## PS 18:2_24:0

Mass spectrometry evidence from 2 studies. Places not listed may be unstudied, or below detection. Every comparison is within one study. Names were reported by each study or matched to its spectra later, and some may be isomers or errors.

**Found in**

* bulb (Allium sativum): 1 study
* tongue (Homo sapiens): 1 study
* leaf (Lactuca sativa): 1 study